Mus musculus Gapdhs (Glyceraldehyde-3-phosphate dehydrogenase, testis-specific)

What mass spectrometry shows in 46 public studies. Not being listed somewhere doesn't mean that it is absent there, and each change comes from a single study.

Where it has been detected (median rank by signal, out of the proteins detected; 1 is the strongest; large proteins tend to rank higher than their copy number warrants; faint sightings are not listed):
  granulosa cells; rank 50 of 3200 (1 study)
  sperm; rank 180 of 4200 (3 studies, 34 to 250)
  Renca cells; rank 120 of 920 (1 study)
  testis; rank 590 of 4800 (8 studies, middle half 390 to 930)
  pancreas; rank 920 of 5300 (2 studies, 210 to 1600)
  urine; rank 570 of 2000 (1 study)
  tibialis anterior muscle; rank 710 of 1900 (2 studies, 260 to 1200)
  tendon; rank 1100 of 3600 (1 study)
  gastrocnemius muscle; rank 1200 of 2900 (2 studies, 200 to 2100)
  morula; rank 1600 of 4300 (2 studies, 170 to 3000)
  cardiomyocytes; rank 1800 of 3500 (2 studies, 400 to 3200)
  mast cells; rank 2600 of 6600 (1 study)
  Purkinje cells; rank 1700 of 2600 (1 study)
  round spermatids; rank 2700 of 6100 (2 studies, 780 to 4600)
  frontal cortex; rank 2300 of 4200 (1 study)
  epididymal white adipose tissue; rank 2500 of 4400 (1 study)
  late 1-cell embryo; rank 2900 of 5200 (2 studies, 2600 to 3300)
  Th2 cells; rank 3400 of 7100 (1 study)
  late 2-cell embryo; rank 3000 of 5200 (2 studies, 2900 to 3000)
  bone marrow-derived macrophages; rank 3400 of 6400 (2 studies, 3300 to 3600)
  cytotoxic T cells; rank 4000 of 6800 (3 studies, 3700 to 4100)
  astrocytes; rank 3800 of 6200 (1 study)

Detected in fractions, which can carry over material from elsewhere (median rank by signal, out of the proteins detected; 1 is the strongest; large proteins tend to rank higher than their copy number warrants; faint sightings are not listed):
  testis, extracellular vesicles; rank 150 of 500 (1 study)
  brain endothelial cells, extracellular vesicles; rank 520 of 4900 (1 study)
  liver, extracellular matrix; rank 840 of 2800 (1 study)
  brown adipose tissue, mitochondria; rank 1100 of 4300 (1 study)

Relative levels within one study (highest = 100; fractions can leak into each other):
  fractions of neural stem cells: cytosol 100, whole 37

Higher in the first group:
  mouse C3H10T1/2 cells; Acly shRNA knockdown vs control: 1.9× (n=3)
  oocytes isolated from mouse ovaries; postnatal day 10 vs day 5: 1.8× (n=6)
  sorted male germ cells from mouse testis; early pachytene vs zygotene spermatocytes: 3.9× (n=3)

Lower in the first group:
  primary CD4+ T cells from mice transduced with an empty vector; CD3/CD28 activation for 48 h vs non-stimulated, empty vector: 1.6× (n=4)
  oocyte-like cells (mini-oocytes) induced in culture from mouse embryonic stem cells vs fully grown oocytes collected from ovaries of mice; 4F mini-oocytes (day 21) vs in vivo fully grown oocytes: 2.3× (n=3)
  oocyte-like cells (mini-oocytes) induced in culture from mouse embryonic stem cells vs fully grown oocytes collected from ovaries of mice; 8F mini-oocytes (day 21) vs in vivo fully grown oocytes: quantified only in In vivo oocytes (n=3)
  sorted male germ cells from mouse testis; zygotene vs leptotene spermatocytes: 3.8× (n=3)
  testis of 11-month-old male mice; human aromatase overexpression (AROM+) vs wild type: 2.8× (n=3)
  testes of adult mice; Mov10l1 conditional knockout vs littermate control: 62× (n=5)

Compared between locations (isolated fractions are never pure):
  mouse neural stem cells; nucleus vs cytosol: quantified only in cytosol (n=4)